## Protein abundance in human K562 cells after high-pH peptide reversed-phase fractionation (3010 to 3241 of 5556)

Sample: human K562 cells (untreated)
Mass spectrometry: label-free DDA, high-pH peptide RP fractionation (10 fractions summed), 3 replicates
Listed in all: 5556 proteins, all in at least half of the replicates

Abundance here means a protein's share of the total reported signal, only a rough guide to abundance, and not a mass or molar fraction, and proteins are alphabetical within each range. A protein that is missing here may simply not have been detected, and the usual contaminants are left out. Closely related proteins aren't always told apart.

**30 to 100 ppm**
ABCD3 (ATP-binding cassette sub-family D member 3)
AMMECR1 (Nuclear protein AMMECR1)
C1orf52 (UPF0690 protein C1orf52)
CAPG (Macrophage-capping protein)
CDK5RAP1 (Mitochondrial tRNA methylthiotransferase CDK5RAP1)
CORO1A (Coronin-1A)
COX20 (Cytochrome c oxidase assembly protein COX20, mitochondrial)
DNAJC12 (DnaJ homolog subfamily C member 12)
ECT2 (Protein ECT2)
EDF1 (Endothelial differentiation-related factor 1)
EVI5 (Ecotropic viral integration site 5 protein homolog)
FIGNL1 (Fidgetin-like protein 1)
FOXK1 (Forkhead box protein K1)
FRYL (Protein furry homolog-like)
FXN (Frataxin, mitochondrial)
GINS3 (DNA replication complex GINS protein PSF3)
GMNN (Geminin)
GTF3C2 (General transcription factor 3C polypeptide 2)
HAX1 (HCLS1-associated protein X-1)
HIRA (Protein HIRA)
HOXB9 (Homeobox protein Hox-B9)
IMP4 (U3 small nucleolar ribonucleoprotein protein IMP4)
INCENP (Inner centromere protein)
KMT2D (Histone-lysine N-methyltransferase 2D)
LRRC20 (Leucine-rich repeat-containing protein 20)
OSTF1 (Osteoclast-stimulating factor 1)
OTUD4 (OTU domain-containing protein 4)
PCNT (Pericentrin)
PI4KB (Phosphatidylinositol 4-kinase beta)
PIK3C2A (Phosphatidylinositol 4-phosphate 3-kinase C2 domain-containing subunit alpha)
PRKAR1B (cAMP-dependent protein kinase type I-beta regulatory subunit)
PRKRIP1 (PRKR-interacting protein 1)
PRMT6 (Protein arginine N-methyltransferase 6)
RIOK3 (Serine/threonine-protein kinase RIO3)
SCYL2 (SCY1-like protein 2)
SMPD4 (Sphingomyelin phosphodiesterase 4)
SMYD3 (Histone-lysine N-methyltransferase SMYD3)
SNX17 (Sorting nexin-17)
SPOUT1 (28S rRNA (uridine-N(3))-methyltransferase)
SRSF4 (Serine/arginine-rich splicing factor 4)
STRN3 (Striatin-3)
STX7 (Syntaxin-7)
TJP2 (Tight junction protein 2)
TMED9 (Transmembrane emp24 domain-containing protein 9)
TMX1 (Thioredoxin-related transmembrane protein 1)
WDR45B (WD repeat domain phosphoinositide-interacting protein 3)
XRCC4 (DNA repair protein XRCC4)

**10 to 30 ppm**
AAGAB (Alpha- and gamma-adaptin-binding protein p34)
ACSL1 (Long-chain-fatty-acid--CoA ligase 1)
ADO (2-aminoethanethiol dioxygenase)
AKT1S1 (Proline-rich AKT1 substrate 1)
ALDH5A1 (Succinate-semialdehyde dehydrogenase, mitochondrial)
ANKS1A (Ankyrin repeat and SAM domain-containing protein 1A)
AP2A2 (AP-2 complex subunit alpha-2)
AP3S1 (AP-3 complex subunit sigma-1)
APOO (MICOS complex subunit MIC26)
ARHGAP18 (Rho GTPase-activating protein 18)
ARID4B (AT-rich interactive domain-containing protein 4B)
ASDURF (ASNSD1 upstream open reading frame protein)
ASF1A (Histone chaperone ASF1A)
B2M (Beta-2-microglobulin)
BANF1 (Barrier-to-autointegration factor)
BPTF (Nucleosome-remodeling factor subunit BPTF)
BRD2 (Bromodomain-containing protein 2)
BRPF1 (Peregrin)
BSDC1 (BSD domain-containing protein 1)
BST2 (Bone marrow stromal antigen 2)
C8orf33 (UPF0488 protein C8orf33)
CBL (E3 ubiquitin-protein ligase CBL)
CC2D1A (Coiled-coil and C2 domain-containing protein 1A)
CCDC22 (Coiled-coil domain-containing protein 22)
CD2BP2 (CD2 antigen cytoplasmic tail-binding protein 2)
CDC42EP1 (Cdc42 effector protein 1)
CENPT (Centromere protein T)
CHAC2 (Glutathione-specific gamma-glutamylcyclotransferase 2)
CHD1L (Chromodomain-helicase-DNA-binding protein 1-like)
CLCC1 (Chloride channel CLIC-like protein 1)
COG3 (Conserved oligomeric Golgi complex subunit 3)
COMMD2 (COMM domain-containing protein 2)
COMMD3 (COMM domain-containing protein 3)
COMMD9 (COMM domain-containing protein 9)
COX17 (Cytochrome c oxidase copper chaperone)
CREB1 (Cyclic AMP-responsive element-binding protein 1)
CREG1 (Protein CREG1)
CYP51A1 (Lanosterol 14-alpha demethylase)
DHRS3 (Short-chain dehydrogenase/reductase 3)
DMXL1 (DmX-like protein 1)
DNAJC19 (Mitochondrial import inner membrane translocase subunit TIM14)
DTD1 (D-aminoacyl-tRNA deacylase 1)
DUSP12 (Dual specificity protein phosphatase 12)
EARS2 (Nondiscriminating glutamyl-tRNA synthetase EARS2, mitochondrial)
ECHDC1 (Ethylmalonyl-CoA decarboxylase)
EEF1A2 (Elongation factor 1-alpha 2)
ELL (RNA polymerase II elongation factor ELL)
EP300 (Histone acetyltransferase p300)
EP400 (E1A-binding protein p400)
EPHX2 (Bifunctional epoxide hydrolase 2)
ERBIN (Erbin)
ETNK1 (Ethanolamine kinase 1)
FIS1 (Mitochondrial fission 1 protein)
GADD45GIP1 (Large ribosomal subunit protein mL64)
GAGE5 (G antigen 5)
GALNT7 (N-acetylgalactosaminyltransferase 7)
GAMT (Guanidinoacetate N-methyltransferase)
GATC (Glutamyl-tRNA(Gln) amidotransferase subunit C, mitochondrial)
GCAT (2-amino-3-ketobutyrate coenzyme A ligase, mitochondrial)
GHITM (Growth hormone-inducible transmembrane protein)
GLUD2 (Glutamate dehydrogenase 2, mitochondrial)
GNAI2 (Guanine nucleotide-binding protein G(i) subunit alpha-2)
GYS1 (Glycogen [starch] synthase, muscle)
H1-10 (Histone H1.10)
HAUS1 (HAUS augmin-like complex subunit 1)
HEATR3 (HEAT repeat-containing protein 3)
HEATR5B (HEAT repeat-containing protein 5B)
HINT2 (Adenosine 5'-monophosphoramidase HINT2)
ICAM1 (Intercellular adhesion molecule 1)
INPP5B (Type II inositol 1,4,5-trisphosphate 5-phosphatase)
INTS5 (Integrator complex subunit 5)
IQGAP3 (Ras GTPase-activating-like protein IQGAP3)
ITGB1 (Integrin beta-1)
IWS1 (Protein IWS1 homolog)
KAT8 (Histone acetyltransferase KAT8)
KATNA1 (Katanin p60 ATPase-containing subunit A1)
KLC2 (Kinesin light chain 2)
KMT2A (Histone-lysine N-methyltransferase 2A)
LAMTOR3 (Ragulator complex protein LAMTOR3)
LANCL1 (Glutathione S-transferase LANCL1)
LDAH (Lipid droplet-associated hydrolase)
LRRFIP2 (Leucine-rich repeat flightless-interacting protein 2)
LSR (Lipolysis-stimulated lipoprotein receptor)
MAGOHB (Protein mago nashi homolog 2)
MCCC1 (Methylcrotonoyl-CoA carboxylase subunit alpha, mitochondrial)
MCL1 (Induced myeloid leukemia cell differentiation protein Mcl-1)
METTL16 (RNA N(6)-adenosine-methyltransferase METTL16)
METTL3 (N(6)-adenosine-methyltransferase catalytic subunit METTL3)
METTL5 (rRNA N(6)-adenosine-methyltransferase METTL5)
MOB4 (MOB-like protein phocein)
MRPL16 (Large ribosomal subunit protein uL16m)
MRPL17 (Large ribosomal subunit protein bL17m)
MRPL23 (Large ribosomal subunit protein uL23m)
MRPS10 (Small ribosomal subunit protein uS10m)
MRPS25 (Small ribosomal subunit protein mS25)
MRPS30 (Large ribosomal subunit protein mL65)
MSH3 (DNA mismatch repair protein Msh3)
MTA1 (Metastasis-associated protein MTA1)
MTPAP (Poly(A) RNA polymerase, mitochondrial)
MYBL2 (Myb-related protein B)
MYD88 (Myeloid differentiation primary response protein MyD88)
MYO19 (Unconventional myosin-XIX)
NARS2 (Asparaginyl-tRNA synthetase)
NBEAL2 (Neurobeachin-like protein 2)
NDRG2 (Protein NDRG2)
NDUFA10 (NADH dehydrogenase [ubiquinone] 1 alpha subcomplex subunit 10, mitochondrial)
NDUFA2 (NADH dehydrogenase [ubiquinone] 1 alpha subcomplex subunit 2)
NDUFB5 (NADH dehydrogenase [ubiquinone] 1 beta subcomplex subunit 5, mitochondrial)
NDUFS7 (NADH dehydrogenase [ubiquinone] iron-sulfur protein 7, mitochondrial)
NENF (Neudesin)
NFIC (Nuclear factor 1 C-type)
NOP9 (Nucleolar protein 9)
NR2F2 (COUP transcription factor 2)
NUDT19 (Acyl-coenzyme A diphosphatase NUDT19)
OGFR (Opioid growth factor receptor)
ORC4 (Origin recognition complex subunit 4)
OTULIN (Ubiquitin thioesterase otulin)
PCBD1 (Pterin-4-alpha-carbinolamine dehydratase)
PEF1 (Peflin)
PEX5 (Peroxisomal targeting signal 1 receptor)
PFDN4 (Prefoldin subunit 4)
PGK2 (Phosphoglycerate kinase 2)
PHAX (Phosphorylated adapter RNA export protein)
PIK3R4 (Phosphoinositide 3-kinase regulatory subunit 4)
PIR (Pirin)
PITPNA (Phosphatidylinositol transfer protein alpha isoform)
PJA2 (E3 ubiquitin-protein ligase Praja-2)
PLEKHF2 (Pleckstrin homology domain-containing family F member 2)
PNKP (Bifunctional polynucleotide phosphatase/kinase)
POLR2J (DNA-directed RNA polymerase II subunit RPB11-a)
PPP1R2 (Protein phosphatase inhibitor 2)
PPP2R5C (Serine/threonine-protein phosphatase 2A 56 kDa regulatory subunit gamma isoform)
PSMG3 (Proteasome assembly chaperone 3)
PTP4A2 (Protein tyrosine phosphatase type IVA 2)
PTS (6-pyruvoyl tetrahydrobiopterin synthase)
RAB35 (Ras-related protein Rab-35)
RANBP6 (Ran-binding protein 6)
RARS2 (Probable arginine--tRNA ligase, mitochondrial)
RBMXL1 (RNA binding motif protein, X-linked-like-1)
RBX1 (E3 ubiquitin-protein ligase RBX1)
REEP6 (Receptor expression-enhancing protein 6)
RILP (Rab-interacting lysosomal protein)
RMND5A (E3 ubiquitin-protein transferase RMND5A)
RRP7A (Ribosomal RNA-processing protein 7 homolog A)
RSU1 (Ras suppressor protein 1)
SARS2 (Serine--tRNA ligase, mitochondrial)
SDCBP (Syntenin-1)
SEC23A (Protein transport protein Sec23A)
SGF29 (SAGA-associated factor 29)
SLAIN2 (SLAIN motif-containing protein 2)
SLC35A4 (SLC35A4 upstream open reading frame protein)
SLC6A6 (Sodium- and chloride-dependent taurine transporter)
SLU7 (Pre-mRNA-splicing factor SLU7)
SMN1 (Survival motor neuron protein)
SPAG7 (Sperm-associated antigen 7)
SPCS2 (Signal peptidase complex subunit 2)
SPDL1 (Protein Spindly)
SSBP3 (Single-stranded DNA-binding protein 3)
STAM2 (Signal transducing adapter molecule 2)
SUCLG1 (Succinate--CoA ligase [ADP/GDP-forming] subunit alpha, mitochondrial)
SYNRG (Synergin gamma)
TAF2 (Transcription initiation factor TFIID subunit 2)
TBC1D24 (TBC1 domain family member 24)
TCF3 (Transcription factor E2-alpha)
TIMM17B (Mitochondrial import inner membrane translocase subunit Tim17-B)
TM9SF4 (Transmembrane 9 superfamily member 4)
TMEM43 (Transmembrane protein 43)
TNKS1BP1 (182 kDa tankyrase-1-binding protein)
TP53RK (EKC/KEOPS complex subunit TP53RK)
TRIM21 (E3 ubiquitin-protein ligase TRIM21)
TRIP4 (Activating signal cointegrator 1)
TSC22D4 (TSC22 domain family protein 4)
UBFD1 (Ubiquitin domain-containing protein UBFD1)
UQCC2 (Ubiquinol-cytochrome c reductase complex assembly factor 2)
UTP11 (Probable U3 small nucleolar RNA-associated protein 11)
VPS13A (Intermembrane lipid transfer protein VPS13A)
VPS13D (Intermembrane lipid transfer protein VPS13D)
VPS51 (Vacuolar protein sorting-associated protein 51 homolog)
WDR73 (Integrator complex assembly factor WDR73)
WRNIP1 (ATPase WRNIP1)
YTHDF1 (YTH domain-containing family protein 1)
ZFPL1 (Zinc finger protein-like 1)
ZNF428 (Zinc finger protein 428)
ZNF451 (E3 SUMO-protein ligase ZNF451)
ZYG11B (Protein zyg-11 homolog B)